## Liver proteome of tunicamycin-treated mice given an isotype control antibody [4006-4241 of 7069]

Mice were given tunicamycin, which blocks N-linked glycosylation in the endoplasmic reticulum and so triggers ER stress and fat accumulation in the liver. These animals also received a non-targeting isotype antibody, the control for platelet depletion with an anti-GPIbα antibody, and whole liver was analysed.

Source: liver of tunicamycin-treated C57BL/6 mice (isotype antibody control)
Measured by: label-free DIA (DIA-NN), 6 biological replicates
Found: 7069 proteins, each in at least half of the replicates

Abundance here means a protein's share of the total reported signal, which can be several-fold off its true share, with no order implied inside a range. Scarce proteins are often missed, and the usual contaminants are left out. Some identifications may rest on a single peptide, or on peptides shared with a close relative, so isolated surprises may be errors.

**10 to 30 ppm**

| gene name | protein |
| --- | --- |
| Aak1 | AP2-associated protein kinase 1 |
| Abcd1 | ATP-binding cassette sub-family D member 1 |
| Abhd3 | Phospholipase ABHD3 |
| Acyp2 | Acylphosphatase-2 |
| Akt2 | RAC-beta serine/threonine-protein kinase |
| Als2 | Alsin |
| Angptl3 | Angiopoietin-related protein 3 |
| Ankle2 | Ankyrin repeat and LEM domain-containing protein 2 |
| Anks3 | Ankyrin repeat and SAM domain-containing protein 3 |
| Appl2 | DCC-interacting protein 13-beta |
| Arhgap12 | Rho GTPase-activating protein 12 |
| Arhgef28 | Rho guanine nucleotide exchange factor 28 |
| Arl5a | ADP-ribosylation factor-like protein 5A |
| Armc6 | Armadillo repeat-containing protein 6 |
| Armcx3 | Armadillo repeat-containing X-linked protein 3 |
| Arvcf | Splicing regulator ARVCF |
| Atf1/Creb1 | Cyclic AMP-dependent transcription factor ATF-1 |
| Atg5 | Autophagy protein 5 |
| Bcas3 | BCAS3 microtubule associated cell migration factor |
| Bco1 | Beta,beta-carotene 15,15'-dioxygenase |
| Bet1l | BET1-like protein |
| Bmp2k | BMP-2-inducible protein kinase |
| Bop1 | Ribosome biogenesis protein BOP1 |
| Bpnt2 | Golgi-resident adenosine 3',5'-bisphosphate 3'-phosphatase |
| Brix1 | Ribosome biogenesis protein BRX1 homolog |
| C1galt1 | Glycoprotein-N-acetylgalactosamine 3-beta-galactosyltransferase 1 |
| C1rl | Complement C1r subcomponent-like protein |
| Ca5b | Carbonic anhydrase 5B, mitochondrial |
| Cacfd1 | Calcium channel flower homolog |
| Carmil1 | F-actin-uncapping protein LRRC16A |
| Ccdc12 | Coiled-coil domain-containing protein 12 |
| Ccdc127 | Coiled-coil domain-containing protein 127 |
| Ccdc88a | Girdin |
| Ccdc90b | Coiled-coil domain-containing protein 90B, mitochondrial |
| Ccnh | Cyclin-H |
| Chka | Choline kinase alpha |
| Chmp7 | Charged multivesicular body protein 7 |
| Ciao2a | Cytosolic iron-sulfur assembly component 2A |
| Clcn2 | Chloride channel protein 2 |
| Cnp | 2',3'-cyclic-nucleotide 3'-phosphodiesterase |
| Commd1 | COMM domain-containing protein 1 |
| Commd9 | COMM domain-containing protein 9 |
| Cox6a1 | Cytochrome c oxidase subunit 6A1, mitochondrial |
| Cpsf2 | Cleavage and polyadenylation specificity factor subunit 2 |
| Crlf3 | Cytokine receptor-like factor 3 |
| Csf1r | Macrophage colony-stimulating factor 1 receptor |
| Cst3 | Cystatin-C |
| Ctdp1 | RNA polymerase II subunit A C-terminal domain phosphatase |
| Cux1 | Protein CASP |
| Cybb | NADPH oxidase 2 |
| Dalrd3 | DALR anticodon-binding domain-containing protein 3 |
| Dda1 | DET1- and DDB1-associated protein 1 |
| Ddx20 | Probable ATP-dependent RNA helicase DDX20 |
| Dennd2b | DENN domain-containing protein 2B |
| Dlg3/Dlg1/Dlg2 | Disks large homolog 3 |
| Dnase2 | Deoxyribonuclease-2-alpha |
| Dpagt1 | UDP-N-acetylglucosamine--dolichyl-phosphate N-acetylglucosaminephosphotransferase |
| Dph1 | 2-(3-amino-3-carboxypropyl)histidine synthase subunit 1 |
| Dph5 | Diphthine methyl ester synthase |
| Dtx3l | E3 ubiquitin-protein ligase DTX3L |
| Dym | Dymeclin |
| Ebna1bp2 | Probable rRNA-processing protein EBP2 |
| Eif4e2 | Eukaryotic translation initiation factor 4E type 2 |
| Ell2 | RNA polymerase II elongation factor ELL2 |
| Elovl1 | Very long chain fatty acid elongase 1 |
| Eng | Endoglin |
| Epdr1 | Mammalian ependymin-related protein 1 |
| Etnk2 | Ethanolamine kinase 2 |
| Exosc2 | Exosome complex component RRP4 |
| F9 | Coagulation factor IX |
| Fam120c | Constitutive coactivator of PPAR-gamma-like protein 2 |
| Fmr1 | Fragile X messenger ribonucleoprotein 1 |
| Fn3k | Fructosamine-3-kinase |
| Foxred1 | FAD-dependent oxidoreductase domain-containing protein 1 |
| Fundc2 | FUN14 domain-containing protein 2 |
| Fuom | Fucose mutarotase |
| Gbp7 | Guanylate-binding protein 7 |
| Gemin5 | Gem-associated protein 5 |
| Gipc1 | PDZ domain-containing protein GIPC1 |
| Golga7 | Golgin subfamily A member 7 |
| Gpatch11 | G patch domain-containing protein 11 |
| Gtf2h2 | General transcription factor IIH subunit 2 |
| Gtf3c1 | General transcription factor 3C polypeptide 1 |
| Gtpbp4 | GTP-binding protein 4 |
| H2-Q10 | H-2 class I histocompatibility antigen, Q10 alpha chain |
| Heatr3 | HEAT repeat-containing protein 3 |
| Hectd3 | E3 ubiquitin-protein ligase HECTD3 |
| Helb | DNA helicase B |
| Hgfac | Hepatocyte growth factor activator serine protease |
| Hk2/Hk1/Hk3 | Hexokinase-2 |
| Hook3 | Protein Hook homolog 3 |
| Ifi204/Ifi205a | Interferon-activable protein 204 |
| Ifit1 | Antiviral innate immune response effector IFIT1 |
| Insrr | Insulin receptor-related protein |
| Ints3 | Integrator complex subunit 3 |
| Isca1 | Iron-sulfur cluster assembly 1 homolog, mitochondrial |
| Itgav | Integrin alpha-V |
| Jmjd7 | Bifunctional peptidase and (3S)-lysyl hydroxylase Jmjd7 |
| Kdsr | 3-ketodihydrosphingosine reductase |
| Kiaa1671 | Uncharacterized protein KIAA1671 |
| Kif2a | Kinesin-like protein KIF2A |
| Kpna6 | Importin subunit alpha-7 |
| Kras | GTPase KRas |
| Kti12 | Protein KTI12 homolog |
| Lage3 | EKC/KEOPS complex subunit Lage3 |
| Lemd2 | LEM domain-containing protein 2 |
| Lifr | Leukemia inhibitory factor receptor |
| Lig3 | DNA ligase 3 |
| Lipe | Hormone-sensitive lipase |
| Lnpep | Leucyl-cystinyl aminopeptidase |
| Man1b1 | Endoplasmic reticulum mannosyl-oligosaccharide 1,2-alpha-mannosidase |
| Marchf6 | E3 ubiquitin-protein ligase MARCHF6 |
| Mcrip2 | MAPK regulated corepressor interacting protein 2 |
| Mettl1 | tRNA (guanine-N(7)-)-methyltransferase |
| Mettl9 | Protein-L-histidine N-pros-methyltransferase |
| Mgat1 | Alpha-1,3-mannosyl-glycoprotein 2-beta-N-acetylglucosaminyltransferase |
| Mief1 | Mitochondrial dynamics protein MID51 |
| Mlxipl | Carbohydrate-responsive element-binding protein |
| Mmrn1 | Multimerin-1 |
| Mtg1 | Mitochondrial ribosome-associated GTPase 1 |
| Mthfd1l | Monofunctional C1-tetrahydrofolate synthase, mitochondrial |
| Mycbp2 | E3 ubiquitin-protein ligase MYCBP2 |
| Myo9b | Unconventional myosin-IXb |
| Nanp | N-acylneuraminate-9-phosphatase |
| Ndc1 | Nucleoporin NDC1 |
| Neurl4 | Neuralized-like protein 4 |
| Nfkbib | NF-kappa-B inhibitor beta |
| Nip7 | 60S ribosome subunit biogenesis protein NIP7 homolog |
| Nubp1 | Cytosolic Fe-S cluster assembly factor NUBP1 |
| Nup155 | Nuclear pore complex protein Nup155 |
| Nup214 | Nuclear pore complex protein Nup214 |
| Nup62 | Nuclear pore glycoprotein p62 |
| Oma1 | Metalloendopeptidase OMA1, mitochondrial |
| P4ha1 | Prolyl 4-hydroxylase subunit alpha-1 |
| Parn | Poly(A)-specific ribonuclease PARN |
| Parvb | Beta-parvin |
| Pds5b | Sister chromatid cohesion protein PDS5 homolog B |
| Pdzd11 | PDZ domain-containing protein 11 |
| Pglyrp2 | N-acetylmuramoyl-L-alanine amidase |
| Pgs1 | CDP-diacylglycerol--glycerol-3-phosphate 3-phosphatidyltransferase, mitochondrial |
| Phactr1/Phactr4 | Phosphatase and actin regulator 1 |
| Phax | Phosphorylated adapter RNA export protein |
| Phlda1 | Pleckstrin homology-like domain family A member 1 |
| Pik3r1 | Phosphatidylinositol 3-kinase regulatory subunit alpha |
| Pkp2 | Plakophilin-2 |
| Plscr2 | Phospholipid scramblase 2 |
| Pno1 | RNA-binding protein PNO1 |
| Pofut2 | GDP-fucose protein O-fucosyltransferase 2 |
| Poglut1 | Protein O-glucosyltransferase 1 |
| Polr3c | DNA-directed RNA polymerase III subunit RPC3 |
| Ppfibp2 | Liprin-beta-2 |
| Ppm1f | Protein phosphatase 1F |
| Prpf38b | Pre-mRNA-splicing factor 38B |
| Prpf4 | U4/U6 small nuclear ribonucleoprotein Prp4 |
| Psap | Prosaposin |
| Psip1 | PC4 and SFRS1-interacting protein |
| Psmg3 | Proteasome assembly chaperone 3 |
| Ptgfrn | Prostaglandin F2 receptor negative regulator |
| Ptpn12 | Tyrosine-protein phosphatase non-receptor type 12 |
| Ptrh1 | Probable peptidyl-tRNA hydrolase |
| Pus10 | tRNA pseudouridine synthase Pus10 |
| Pycr2 | Pyrroline-5-carboxylate reductase 2 |
| Q6PIU9 | Uncharacterized protein FLJ45252 homolog |
| Rab17 | Ras-related protein Rab-17 |
| Rad21 | Double-strand-break repair protein rad21 homolog |
| Rad50 | DNA repair protein RAD50 |
| Ralgapa2 | Ral GTPase-activating protein subunit alpha-2 |
| Rasip1 | Ras-interacting protein 1 |
| Retreg2 | Reticulophagy regulator 2 |
| Rfk | Riboflavin kinase |
| Riok3 | Serine/threonine-protein kinase RIO3 |
| Rnf20 | E3 ubiquitin-protein ligase BRE1A |
| Rp2 | Protein XRP2 |
| Rpa3 | Replication protein A 14 kDa subunit |
| Rptor | Regulatory-associated protein of mTOR |
| Scrib | Protein scribble homolog |
| Sdc2 | Syndecan-2 |
| Sdcbp | Syntenin-1 |
| Sdhaf2 | Succinate dehydrogenase assembly factor 2, mitochondrial |
| Sik3 | Serine/threonine-protein kinase SIK3 |
| Slc20a1 | Sodium-dependent phosphate transporter 1 |
| Slc20a2 | Sodium-dependent phosphate transporter 2 |
| Slc2a1 | Solute carrier family 2, facilitated glucose transporter member 1 |
| Slc30a9 | Proton-coupled zinc antiporter SLC30A9, mitochondrial |
| Slc43a3 | Equilibrative nucleobase transporter 1 |
| Smarcd2 | SWI/SNF-related matrix-associated actin-dependent regulator of chromatin subfamily D member 2 |
| Smim12 | Small integral membrane protein 12 |
| Smpdl3a | Cyclic GMP-AMP phosphodiesterase SMPDL3A |
| Snca | Alpha-synuclein |
| Snx7 | Sorting nexin-7 |
| Sorl1 | Sortilin-related receptor |
| Srgap2 | SLIT-ROBO Rho GTPase-activating protein 2 |
| Stat6 | Signal transducer and transcription activator 6 |
| Sugp1 | SURP and G-patch domain-containing protein 1 |
| Sypl1 | Synaptophysin-like protein 1 |
| Tax1bp1 | Tax1-binding protein 1 homolog |
| Tbc1d2b | TBC1 domain family member 2B |
| Tbl1x | F-box-like/WD repeat-containing protein TBL1X |
| Tefm | Transcription elongation factor, mitochondrial |
| Tfip11 | Tuftelin-interacting protein 11 |
| Tgfbi | Transforming growth factor-beta-induced protein ig-h3 |
| Thoc1 | THO complex subunit 1 |
| Thoc6 | THO complex subunit 6 homolog |
| Tmcc2 | Transmembrane and coiled-coil domains protein 2 |
| Tmem86b | Lysoplasmalogenase TMEM86B |
| Tomm7 | Mitochondrial import receptor subunit TOM7 homolog |
| Top3b | DNA topoisomerase 3-beta-1 |
| Tor1a | Torsin-1A |
| Trafd1 | TRAF-type zinc finger domain-containing protein 1 |
| Trappc11 | Trafficking protein particle complex subunit 11 |
| Trappc13 | Trafficking protein particle complex subunit 13 |
| Trappc2l | Trafficking protein particle complex subunit 2-like protein |
| Trip10 | Cdc42-interacting protein 4 |
| Trmt1l | tRNA (guanine(27)-N(2))-dimethyltransferase |
| Ttc27 | Tetratricopeptide repeat protein 27 |
| Twf2 | Twinfilin-2 |
| Txndc11 | Thioredoxin domain-containing protein 11 |
| Ube2a | Ubiquitin-conjugating enzyme E2 A |
| Ube2l6 | Ubiquitin/ISG15-conjugating enzyme E2 L6 |
| Ube3c | Ubiquitin-protein ligase E3C |
| Ube4b | Ubiquitin conjugation factor E4 B |
| Uhrf1 | E3 ubiquitin-protein ligase UHRF1 |
| Unc45a | Protein unc-45 homolog A |
| Upf2 | Regulator of nonsense transcripts 2 |
| Utp4 | U3 small nucleolar RNA-associated protein 4 homolog |
| Vps26c | Vacuolar protein sorting-associated protein 26C |
| Vwf | von Willebrand factor |
| Wdr48 | WD repeat-containing protein 48 |
| Xab2 | Pre-mRNA-splicing factor SYF1 |
| Yipf5 | Protein YIPF5 |
| Zc3h3 | Zinc finger CCCH domain-containing protein 3 |
| Zcchc8 | Zinc finger CCHC domain-containing protein 8 |
| Zfand2b | AN1-type zinc finger protein 2B |
| Zfp292 | Zinc finger protein 292 |
| Zfp36l1 | mRNA decay activator protein ZFP36L1 |
| Zmiz1 | Zinc finger MIZ domain-containing protein 1 |